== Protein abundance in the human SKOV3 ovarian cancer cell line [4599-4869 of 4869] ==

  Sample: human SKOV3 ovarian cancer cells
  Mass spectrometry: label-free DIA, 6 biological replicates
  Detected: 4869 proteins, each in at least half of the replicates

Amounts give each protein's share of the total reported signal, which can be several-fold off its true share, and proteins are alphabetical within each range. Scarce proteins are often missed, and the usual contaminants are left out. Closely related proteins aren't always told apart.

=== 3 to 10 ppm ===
  ANKRD27 [Q96NW4]
  ARID1A [O14497]
  ATG13 [O75143]
  ATRX [P46100]
  B4GAT1 [O43505]
  BAG4 [O95429]
  BET1 [O15155]
  BLTP3A [Q6BDS2]
  BSDC1 [Q9NW68]
  BST2 [Q10589]
  C1orf52 [Q8N6N3]
  C5orf24 [Q7Z6I8]
  CCDC51 [Q96ER9]
  CCDC59 [Q9P031]
  CCDC80 [Q76M96]
  CCDC97 [Q96F63]
  CCZ1B/CCZ1 [P86790]
  CDC20 [Q12834]
  CEBPD [P49716]
  CHUK [O15111]
  CLASRP [Q8N2M8]
  CLIP2 [Q9UDT6]
  CLN6 [Q9NWW5]
  CNOT11 [Q9UKZ1]
  CRTC2 [Q53ET0]
  DDX31 [Q9H8H2]
  DHX40 [Q8IX18]
  DOCK10 [Q96BY6]
  DUS1L [Q6P1R4]
  DUS2 [Q9NX74]
  DYNC2I2 [Q96EX3]
  ELF1 [P32519]
  EPHA4 [P54764]
  EPM2AIP1 [Q7L775]
  EPN2 [O95208]
  ESS2 [Q96DF8]
  FAM117A [Q9C073]
  FERMT1 [Q9BQL6]
  FRMD8 [Q9BZ67]
  FZD6 [O60353]
  GCC2 [Q8IWJ2]
  GFM2 [Q969S9]
  GFPT2 [O94808]
  GGACT [Q9BVM4]
  GINS1 [Q14691]
  GPRC5C [Q9NQ84]
  GRAMD1A [Q96CP6]
  GRK2 [P25098]
  GTF2E2 [P29084]
  HAUS4 [Q9H6D7]
  HCLS1 [P14317]
  HEATR5A [Q86XA9]
  HEATR6 [Q6AI08]
  HOOK2 [Q96ED9]
  HS2ST1 [Q7LGA3]
  IFT172 [Q9UG01]
  IMUP [Q9GZP8]
  KAT7 [O95251]
  KGD4 [P82909]
  KIF13A [Q9H1H9]
  KIN [O60870]
  LAMA2 [P24043]
  LRRN4 [Q8WUT4]
  MAD1L1 [Q9Y6D9]
  MARCKSL1 [P49006]
  MECR [Q9BV79]
  MED12 [Q93074]
  MELK [Q14680]
  METTL2B/METTL2A [Q6P1Q9]
  MKLN1 [Q9UL63]
  MOCOS [Q96EN8]
  MPV17L2 [Q567V2]
  MROH1 [Q8NDA8]
  MT2A [P02795]
  NCOA4 [Q13772]
  NDE1 [Q9NXR1]
  NFIC [P08651]
  NFXL1 [Q6ZNB6]
  NVL [O15381]
  NXT2 [Q9NPJ8]
  ORC5 [O43913]
  PGGT1B [P53609]
  PHF14 [O94880]
  PISD [Q9UG56]
  POLR3F [Q9H1D9]
  POMGNT2 [Q8NAT1]
  PPAN [Q9NQ55]
  PREX1 [Q8TCU6]
  PRIM1 [P49642]
  PRUNE1 [Q86TP1]
  PSEN1 [P49768]
  PSRC1 [Q6PGN9]
  PTPN13 [Q12923]
  RAB6B [Q9NRW1]
  RASAL2 [Q9UJF2]
  RBM15B [Q8NDT2]
  RFX1 [P22670]
  RIOK2 [Q9BVS4]
  SARG [Q9BW04]
  SASH1 [O94885]
  SCAF4 [O95104]
  SCO2 [O43819]
  SDE2 [Q6IQ49]
  SERINC1 [Q9NRX5]
  SGCE [O43556]
  SLMAP [Q14BN4]
  SLU7 [O95391]
  SMURF2 [Q9HAU4]
  SNX8 [Q9Y5X2]
  SPAG1 [Q07617]
  SPAG5 [Q96R06]
  SPAST [Q9UBP0]
  SQLE [Q14534]
  STK11IP [Q8N1F8]
  TGFB1 [P01137]
  THADA [Q6YHU6]
  TIMELESS [Q9UNS1]
  TMEM161A [Q9NX61]
  TMEM201 [Q5SNT2]
  TMEM209 [Q96SK2]
  TMEM237 [Q96Q45]
  TMEM259 [Q4ZIN3]
  TNIP1 [Q15025]
  TONSL [Q96HA7]
  TRAPPC11 [Q7Z392]
  TRIM21 [P19474]
  TRIM24 [O15164]
  TRIM47 [Q96LD4]
  TRMT61B [Q9BVS5]
  TRPM4 [Q8TD43]
  TSC2 [P49815]
  TSEN15 [Q8WW01]
  UTP25 [Q68CQ4]
  VPS33B [Q9H267]
  VPS50 [Q96JG6]
  XYLT2 [Q9H1B5]
  ZMYM4 [Q5VZL5]
  ZNHIT6 [Q9NWK9]

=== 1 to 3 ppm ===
  ABCD1 [P33897]
  AGTPBP1 [Q9UPW5]
  AKAP17A [Q02040]
  ARNT [P27540]
  ASF1B [Q9NVP2]
  ATAD2 [Q6PL18]
  ATP13A3 [Q9H7F0]
  ATR [Q13535]
  BCAP29 [Q9UHQ4]
  BICD1 [Q96G01]
  BMI1 [P35226]
  BRD2 [P25440]
  BRD8 [Q9H0E9]
  C17orf75 [Q9HAS0]
  C2orf69 [Q8N8R5]
  CCNB1 [P14635]
  CDCA5 [Q96FF9]
  CDK11A [Q9UQ88]
  CENPF [P49454]
  CEP41 [Q9BYV8]
  CHMP4C [Q96CF2]
  CIZ1 [Q9ULV3]
  DAXX [Q9UER7]
  DCAF5 [Q96JK2]
  DCAF6 [Q58WW2]
  DMAC1 [Q96GE9]
  DYRK1B [Q9Y463]
  ERCC5 [P28715]
  FAM169A [Q9Y6X4]
  FAM83D [Q9H4H8]
  GGA3 [Q9NZ52]
  GNB1L [Q9BYB4]
  GON7 [Q9BXV9]
  HACE1 [Q8IYU2]
  HDAC8 [Q9BY41]
  HDGFL3 [Q9Y3E1]
  HJURP [Q8NCD3]
  IFRD1 [O00458]
  IKBKG [Q9Y6K9]
  IMPACT [Q9P2X3]
  INTS2 [Q9H0H0]
  JMY [Q8N9B5]
  KDELR2 [P33947]
  KIAA1143 [Q96AT1]
  KIF3B [O15066]
  KLHDC4 [Q8TBB5]
  KLHL11 [Q9NVR0]
  KLHL22 [Q53GT1]
  LIMD1 [Q9UGP4]
  MALSU1 [Q96EH3]
  MAP3K9 [P80192]
  MAPK9 [P45984]
  MECOM [Q03112]
  MED27 [Q6P2C8]
  MEX3D [Q86XN8]
  MFSD6 [Q6ZSS7]
  MICOS13 [Q5XKP0]
  MPHOSPH8 [Q99549]
  MRPL33 [O75394]
  MYORG [Q6NSJ0]
  NAF1 [Q96HR8]
  NDUFB6 [O95139]
  NFIX [Q14938]
  NFX1 [Q12986]
  NHS [Q6T4R5]
  NUP58 [Q9BVL2]
  OARD1 [Q9Y530]
  OTUD7B [Q6GQQ9]
  PAM [P19021]
  PARP10 [Q53GL7]
  PARP12 [Q9H0J9]
  PEAK1 [Q9H792]
  PHF3 [Q92576]
  PIAS1 [O75925]
  PLAAT3 [P53816]
  PLAU [P00749]
  POLR2I [P36954]
  POM121C [A8CG34]
  PPIC [P45877]
  PPP1R21 [Q6ZMI0]
  PSMB10 [P40306]
  PTTG1/PTTG2 [O95997]
  RASSF7 [Q02833]
  RBL1 [P28749]
  RBM19 [Q9Y4C8]
  RBM5 [P52756]
  RBSN [Q9H1K0]
  RILPL1 [Q5EBL4]
  RPP40 [O75818]
  SCLY [Q96I15]
  SDF2 [Q99470]
  SEC61G [P60059]
  SESN2 [P58004]
  SLC38A1 [Q9H2H9]
  SLC4A7 [Q9Y6M7]
  SMARCAL1 [Q9NZC9]
  STON2 [Q8WXE9]
  TAOK1 [Q7L7X3]
  TCEAL3 [Q969E4]
  TERF2 [Q15554]
  TIMM10 [P62072]
  TLE3 [Q04726]
  TPCN1 [Q9ULQ1]
  TRHDE [Q9UKU6]
  TRPC4AP [Q8TEL6]
  TTC17 [Q96AE7]
  TUBGCP6 [Q96RT7]
  TXNIP [Q9H3M7]
  UBAP1 [Q9NZ09]
  UBE2E2 [Q96LR5]
  UIMC1 [Q96RL1]
  USP13 [Q92995]
  UXT [Q9UBK9]
  WAC [Q9BTA9]
  XPO6 [Q96QU8]
  XRCC4 [Q13426]
  YRDC [Q86U90]
  ZC3H13 [Q5T200]
  ZFAND1 [Q8TCF1]
  ZFAND5 [O76080]
  ZFC3H1 [O60293]
  ZNF24 [P17028]
  ZNF318 [Q5VUA4]
  ZNF384 [Q8TF68]
  ZNF830 [Q96NB3]
  ZNFX1 [Q9P2E3]

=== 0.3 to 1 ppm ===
  AGAP3 [Q96P47]
  DAB2IP [Q5VWQ8]
  NABP2 [Q9BQ15]
  NRP2 [O60462]
  NUBPL [Q8TB37]
  OBSL1 [O75147]
  RNF170 [Q96K19]